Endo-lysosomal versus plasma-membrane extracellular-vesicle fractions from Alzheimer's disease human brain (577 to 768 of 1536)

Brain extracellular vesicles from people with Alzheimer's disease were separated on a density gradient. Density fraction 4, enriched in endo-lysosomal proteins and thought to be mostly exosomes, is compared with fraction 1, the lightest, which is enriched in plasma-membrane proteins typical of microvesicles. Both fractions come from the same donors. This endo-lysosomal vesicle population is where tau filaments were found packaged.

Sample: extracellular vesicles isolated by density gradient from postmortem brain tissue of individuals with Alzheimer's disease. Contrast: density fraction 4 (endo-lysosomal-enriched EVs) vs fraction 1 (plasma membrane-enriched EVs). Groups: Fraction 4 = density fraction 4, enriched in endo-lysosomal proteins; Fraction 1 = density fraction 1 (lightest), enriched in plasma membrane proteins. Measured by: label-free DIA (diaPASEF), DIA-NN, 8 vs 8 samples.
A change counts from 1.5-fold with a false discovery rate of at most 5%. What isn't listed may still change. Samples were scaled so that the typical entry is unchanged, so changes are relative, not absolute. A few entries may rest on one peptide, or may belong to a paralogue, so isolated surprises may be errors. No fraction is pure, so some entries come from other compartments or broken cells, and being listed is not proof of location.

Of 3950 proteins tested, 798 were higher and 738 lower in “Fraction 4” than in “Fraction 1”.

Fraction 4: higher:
TTC7B (Tetratricopeptide repeat protein 7B): 2.7×, 7/8 agree; DNAJB11 (DnaJ homolog subfamily B member 11): 2.7×, 7/7 agree; PTPRA (Receptor-type tyrosine-protein phosphatase alpha): 2.7×, 7/8 agree; PPP2R2A/PPP2R2C (Serine/threonine-protein phosphatase 2A 55 kDa regulatory subunit B alpha isoform): 2.7×, 7/8 agree; VPS13D (Intermembrane lipid transfer protein VPS13D): 2.7×, 5/5 agree; PSD3 (PH and SEC7 domain-containing protein 3): 2.7×, 8/8 agree; CADPS (Calcium-dependent secretion activator 1): 2.7×, 8/8 agree; MYO5C/MYO5B/MYO5A (Unconventional myosin-Vc): 2.7×, 7/7 agree; TBCD (Tubulin-specific chaperone D): 2.7×, 6/7 agree; TMEM145 (Transmembrane protein 145): 2.7×, 4/4 agree; AP3S2 (AP-3 complex subunit sigma-2): 2.7×, 6/6 agree; DDX3X (ATP-dependent RNA helicase DDX3X): 2.7×, 5/6 agree; MTCH2 (Mitochondrial carrier homolog 2): 2.7×, 8/8 agree; SORT1 (Sortilin): 2.7×, 8/8 agree; DYNC1LI1 (Cytoplasmic dynein 1 light intermediate chain 1): 2.7×, 7/7 agree; VPS29 (Vacuolar protein sorting-associated protein 29): 2.7×, 7/7 agree; ARHGEF2 (Rho guanine nucleotide exchange factor 2): 2.7×, 6/6 agree; PIGT (GPI-anchor transamidase component PIGT): 2.7×, 4/4 agree; SDCBP (Syntenin-1): 2.7×, 7/8 agree; CSNK2A2 (Casein kinase II subunit alpha'): 2.7×, 7/7 agree; FAM171A2 (Protein FAM171A2): 2.7×, 5/6 agree; CEPT1 (Choline/ethanolaminephosphotransferase 1): 2.6×, 5/5 agree; VPS35 (Vacuolar protein sorting-associated protein 35): 2.6×, 7/8 agree; SORL1 (Sortilin-related receptor): 2.6×, 8/8 agree; PRKAG2 (5'-AMP-activated protein kinase subunit gamma-2): 2.6×, 6/7 agree; DNAJC11 (DnaJ homolog subfamily C member 11): 2.6×, 6/6 agree; AP3S1 (AP-3 complex subunit sigma-1): 2.6×, 8/8 agree; YES1 (Tyrosine-protein kinase Yes): 2.6×, 8/8 agree; SLC25A12/SLC25A13 (Electrogenic aspartate/glutamate antiporter SLC25A12, mitochondrial): 2.6×, 8/8 agree.
TUBAL3/TUBA4A (Tubulin alpha chain-like 3): 2.6×, 8/8 agree; PHB2 (Prohibitin-2): 2.6×, 8/8 agree; CHMP3 (Charged multivesicular body protein 3): 2.6×, 7/7 agree; TMED9 (Transmembrane emp24 domain-containing protein 9): 2.6×, 8/8 agree; DBN1 (Drebrin): 2.6×, 6/7 agree; PDIA3 (Protein disulfide-isomerase A3): 2.6×, 8/8 agree; NDUFA9 (NADH dehydrogenase [ubiquinone] 1 alpha subcomplex subunit 9, mitochondrial): 2.6×, 8/8 agree; SLC37A4 (Glucose-6-phosphate exchanger SLC37A4): 2.6×, 2/2 agree; LLGL1 (Lethal(2) giant larvae protein homolog 1): 2.6×, 8/8 agree; HVCN1 (Voltage-gated hydrogen channel 1): 2.6×, 5/5 agree; BRSK2 (Serine/threonine-protein kinase BRSK2): 2.6×, 5/6 agree; TMEM256 (Transmembrane protein 256): 2.6×, 7/7 agree; SNX4 (Sorting nexin-4): 2.6×, 7/8 agree; EMD (Emerin): 2.6×, 3/3 agree; ATP5PB (ATP synthase peripheral stalk subunit b, mitochondrial): 2.6×, 8/8 agree; PRAF2 (PRA1 family protein 2): 2.6×, 4/4 agree; NDUFS7 (NADH dehydrogenase [ubiquinone] iron-sulfur protein 7, mitochondrial): 2.6×, 6/6 agree; PHAF1 (Phagosome assembly factor 1): 2.6×, 5/6 agree; MAPK9/MAPK10 (Mitogen-activated protein kinase 9): 2.6×, 6/7 agree; NTRK3/NTRK2 (NT-3 growth factor receptor): 2.6×, 3/3 agree; HACD2 (Very-long-chain (3R)-3-hydroxyacyl-CoA dehydratase 2): 2.6×, 8/8 agree; GUK1 (Guanylate kinase): 2.6×, 6/6 agree; COX6C (Cytochrome c oxidase subunit 6C): 2.6×, 8/8 agree; SCG3 (Secretogranin-3): 2.6×, 8/8 agree; APMAP (Adipocyte plasma membrane-associated protein): 2.6×, 8/8 agree; SLC22A5 (Organic cation/carnitine transporter 2): 2.6×, 5/5 agree; NDUFB10 (NADH dehydrogenase [ubiquinone] 1 beta subcomplex subunit 10): 2.5×, 8/8 agree; ABHD12 (Lysophosphatidylserine lipase ABHD12): 2.5×, 8/8 agree; NCLN (BOS complex subunit NCLN): 2.5×, 6/6 agree.
TMEM68 (DGAT1/2-independent enzyme synthesizing storage lipids): 2.5×, 6/7 agree; TMEM205 (Transmembrane protein 205): 2.5×, 8/8 agree; NDUFA2 (NADH dehydrogenase [ubiquinone] 1 alpha subcomplex subunit 2): 2.5×, 7/8 agree; ANO10 (Anoctamin-10): 2.5×, 5/5 agree; FBXO2 (F-box only protein 2): 2.5×, 7/8 agree; PTPRN (Receptor-type tyrosine-protein phosphatase-like N): 2.5×, 8/8 agree; RETREG3 (Reticulophagy regulator 3): 2.5×, 5/5 agree; RPL24 (Large ribosomal subunit protein eL24): 2.5×, 5/6 agree; USO1 (General vesicular transport factor p115): 2.5×, 7/8 agree; ARL8B (ADP-ribosylation factor-like protein 8B): 2.5×, 8/8 agree; HSP90AA4P (Putative heat shock protein HSP 90-alpha A4): 2.5×, 5/7 agree; CTNNA2 (Catenin alpha-2): 2.5×, 8/8 agree; SPCS2 (Signal peptidase complex subunit 2): 2.5×, 8/8 agree; ADCY5 (Adenylate cyclase type 5): 2.5×, 5/5 agree; DCX/DCLK2 (Neuronal migration protein doublecortin): 2.5×, 5/5 agree; CKAP4 (Cytoskeleton-associated protein 4): 2.5×, 5/5 agree; UBR4 (E3 ubiquitin-protein ligase UBR4): 2.5×, 6/6 agree; CPE (Carboxypeptidase E): 2.5×, 8/8 agree; WDR7 (WD repeat-containing protein 7): 2.5×, 8/8 agree; GDE1 (Glycerophosphodiester phosphodiesterase 1): 2.5×, 7/8 agree; RUSF1 (RUS family member 1): 2.5×, 4/5 agree; RPN1 (Dolichyl-diphosphooligosaccharide--protein glycosyltransferase subunit 1): 2.5×, 8/8 agree; CDIPT (CDP-diacylglycerol--inositol 3-phosphatidyltransferase): 2.5×, 8/8 agree; SLC25A40 (Mitochondrial glutathione transporter SLC25A40): 2.5×, 6/6 agree; PPIL1 (Peptidyl-prolyl cis-trans isomerase-like 1): 2.5×, 5/5 agree; HYOU1 (Hypoxia up-regulated protein 1): 2.5×, 8/8 agree; LYN (Tyrosine-protein kinase Lyn): 2.5×, 7/7 agree; CLPTM1 (Putative lipid scramblase CLPTM1): 2.5×, 8/8 agree; CD163 (Scavenger receptor cysteine-rich type 1 protein M130): 2.5×, 5/5 agree.
ASPH (Aspartyl/asparaginyl beta-hydroxylase): 2.4×, 8/8 agree; EHD3 (EH domain-containing protein 3): 2.4×, 7/8 agree; NPTX1 (Neuronal pentraxin-1): 2.4×, 8/8 agree; ACSL6 (Long-chain-fatty-acid--CoA ligase 6): 2.4×, 8/8 agree; CDK5 (Cyclin-dependent kinase 5): 2.4×, 6/8 agree; AGPAT3 (1-acyl-sn-glycerol-3-phosphate acyltransferase gamma): 2.4×, 7/7 agree; WDR1 (WD repeat-containing protein 1): 2.4×, 7/8 agree; APLP2 (Amyloid beta precursor like protein 2): 2.4×, 8/8 agree; APOOL (MICOS complex subunit MIC27): 2.4×, 3/3 agree.

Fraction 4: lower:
CCNY (Cyclin-Y): 2.2×, 7/8 agree; GMPPA (Mannose-1-phosphate guanylyltransferase regulatory subunit alpha): 2.2×, 7/7 agree; TXNRD2 (Thioredoxin reductase 2, mitochondrial): 2.2×, 4/4 agree; UBA3 (NEDD8-activating enzyme E1 catalytic subunit): 2.2×, 8/8 agree; PDAP1 (28 kDa heat- and acid-stable phosphoprotein): 2.2×, 5/5 agree; S100A1 (Protein S100-A1): 2.2×, 7/8 agree; GRHPR (Glyoxylate reductase/hydroxypyruvate reductase): 2.2×, 8/8 agree; MTPN (Myotrophin): 2.2×, 7/8 agree; GLIPR2 (Golgi-associated plant pathogenesis-related protein 1): 2.2×, 8/8 agree; NUTF2 (Nuclear transport factor 2): 2.2×, 8/8 agree.
TPI1 (Triosephosphate isomerase): 2.2×, 8/8 agree; CPNE2 (Copine-2): 2.2×, 8/8 agree; PGM3 (Phosphoacetylglucosamine mutase): 2.2×, 8/8 agree; CYP2D6 (Cytochrome P450 2D6): 2.2×, 7/7 agree; NUDT21 (Cleavage and polyadenylation specificity factor subunit 5): 2.2×, 8/8 agree; GPD1 (Glycerol-3-phosphate dehydrogenase [NAD(+)], cytoplasmic): 2.2×, 8/8 agree; METAP2 (Methionine aminopeptidase 2): 2.2×, 8/8 agree; IGLC2/IGLC3 (Immunoglobulin lambda constant 2): 2.2×, 6/7 agree; NPEPL1 (Probable aminopeptidase NPEPL1): 2.2×, 7/8 agree; SERPINC1 (Antithrombin-III): 2.2×, 5/6 agree.
SOD2 (Superoxide dismutase [Mn], mitochondrial): 2.2×, 8/8 agree; ITIH2 (Inter-alpha-trypsin inhibitor heavy chain H2): 2.2×, 6/6 agree; BCS1L (Mitochondrial chaperone BCS1): 2.2×, 5/5 agree; ME1 (NADP-dependent malic enzyme): 2.2×, 8/8 agree; CLIP1 (CAP-Gly domain-containing linker protein 1): 2.2×, 7/8 agree; LRPPRC (Leucine-rich PPR motif-containing protein, mitochondrial): 2.2×, 5/6 agree; DNPH1 (5-hydroxymethyl-dUMP N-hydrolase): 2.2×, 7/8 agree; RAB1B (Ras-related protein Rab-1B): 2.2×, 8/8 agree; HDHD2 (Haloacid dehalogenase-like hydrolase domain-containing protein 2): 2.2×, 8/8 agree; RGS7BP (Regulator of G-protein signaling 7-binding protein): 2.2×, 8/8 agree.
HSPBP1 (Hsp70-binding protein 1): 2.2×, 7/7 agree; ISYNA1 (Inositol-3-phosphate synthase 1): 2.2×, 7/8 agree; PPIF (Peptidyl-prolyl cis-trans isomerase F, mitochondrial): 2.2×, 6/7 agree; GMPR (GMP reductase 1): 2.2×, 8/8 agree; HDGFL2/HDGFL3 (Hepatoma-derived growth factor-related protein 2): 2.2×, 6/6 agree; TMLHE (Trimethyllysine dioxygenase, mitochondrial): 2.1×, 5/6 agree; CXADR (Coxsackievirus and adenovirus receptor): 2.1×, 8/8 agree; PLAAT3 (Phospholipase A and acyltransferase 3): 2.1×, 5/6 agree; RALA (Ras-related protein Ral-A): 2.1×, 8/8 agree; PFAS (Phosphoribosylformylglycinamidine synthase): 2.1×, 8/8 agree.
TNC (Tenascin): 2.1×, 6/6 agree; RHOG (Rho-related GTP-binding protein RhoG): 2.1×, 8/8 agree; SERPINB6 (Serpin B6): 2.1×, 8/8 agree; MAP4 (Microtubule-associated protein 4): 2.1×, 8/8 agree; ITGB8 (Integrin beta-8): 2.1×, 8/8 agree; A2M (Alpha-2-macroglobulin): 2.1×, 8/8 agree; GNB1 (Guanine nucleotide-binding protein G(I)/G(S)/G(T) subunit beta-1): 2.1×, 8/8 agree; GPRIN1 (G protein-regulated inducer of neurite outgrowth 1): 2.1×, 6/7 agree; PRDX2 (Peroxiredoxin-2): 2.1×, 8/8 agree; PLS3 (Plastin-3): 2.1×, 8/8 agree.
RAC3/RAC1 (Ras-related C3 botulinum toxin substrate 3): 2.1×, 7/8 agree; ITGA2B (Integrin alpha-IIb): 2.1×, 6/7 agree; ABAT (4-aminobutyrate aminotransferase, mitochondrial): 2.1×, 8/8 agree; STMN1 (Stathmin): 2.1×, 7/8 agree; PIR (Pirin): 2.1×, 7/7 agree; FAH (Fumarylacetoacetase): 2.1×, 8/8 agree; PNPO (Pyridoxine-5'-phosphate oxidase): 2.1×, 8/8 agree; CASTOR2 (Cytosolic arginine sensor for mTORC1 subunit 2): 2.1×, 5/5 agree; GNG12 (Guanine nucleotide-binding protein G(I)/G(S)/G(O) subunit gamma-12): 2.1×, 8/8 agree; GNAI1 (Guanine nucleotide-binding protein G(i) subunit alpha-1): 2.1×, 8/8 agree.
PRDX1 (Peroxiredoxin-1): 2.1×, 8/8 agree; GSS (Glutathione synthetase): 2.1×, 7/8 agree; ADO (2-aminoethanethiol dioxygenase): 2.1×, 7/8 agree; SNRPF (Small nuclear ribonucleoprotein F): 2.1×, 7/8 agree; PNP (Purine nucleoside phosphorylase): 2.1×, 8/8 agree; PGLS (6-phosphogluconolactonase): 2.1×, 8/8 agree; SELENOW (Selenoprotein W): 2.1×, 8/8 agree; PGM2L1 (Glucose 1,6-bisphosphate synthase): 2.1×, 8/8 agree; HIBCH (3-hydroxyisobutyryl-CoA hydrolase, mitochondrial): 2.1×, 8/8 agree; PARK7 (Parkinson disease protein 7): 2.1×, 8/8 agree.
USP24 (Ubiquitin carboxyl-terminal hydrolase 24): 2.1×, 7/8 agree; TALDO1 (Transaldolase): 2.1×, 8/8 agree; LSAMP (Limbic system-associated membrane protein): 2.1×, 8/8 agree; ISOC1 (Isochorismatase domain-containing protein 1): 2.1×, 8/8 agree; CRYZ (Quinone oxidoreductase): 2.1×, 8/8 agree; ANXA2 (Annexin A2): 2.1×, 8/8 agree; EPHX2 (Bifunctional epoxide hydrolase 2): 2.1×, 7/8 agree; GATD3 (Glutamine amidotransferase-like class 1 domain-containing protein 3, mitochondrial): 2.1×, 8/8 agree; ADPRS (ADP-ribosylhydrolase ARH3): 2.1×, 8/8 agree; NME2 (Nucleoside diphosphate kinase B): 2.1×, 8/8 agree.
GYG1 (Glycogenin-1): 2.1×, 8/8 agree; SIRT2 (NAD-dependent protein deacetylase sirtuin-2): 2.1×, 8/8 agree; MACROD2 (ADP-ribose glycohydrolase MACROD2): 2.1×, 7/8 agree; ALDOC (Fructose-bisphosphate aldolase C): 2.1×, 8/8 agree; AIMP1 (Aminoacyl tRNA synthase complex-interacting multifunctional protein 1): 2.1×, 5/5 agree; DDAH1 (N(G),N(G)-dimethylarginine dimethylaminohydrolase 1): 2.1×, 8/8 agree; FAHD2B/FAHD2A (Oxaloacetate tautomerase FAHD2B, mitochondrial): 2.1×, 7/8 agree; ACY1 (Aminoacylase-1): 2.1×, 7/8 agree; ADSL (Adenylosuccinate lyase): 2.1×, 8/8 agree; HSPA1A/HSPA1B (Heat shock 70 kDa protein 1A): 2.1×, 8/8 agree.
NUDT5 (ADP-sugar pyrophosphatase): 2.1×, 8/8 agree; CNP (2',3'-cyclic-nucleotide 3'-phosphodiesterase): 2×, 8/8 agree; ESD (S-formylglutathione hydrolase): 2×, 8/8 agree; GDI1 (Rab GDP dissociation inhibitor alpha): 2×, 8/8 agree; CA14 (Carbonic anhydrase 14): 2×, 6/7 agree; ZC3H7A (Zinc finger CCCH domain-containing protein 7A): 2×, 8/8 agree.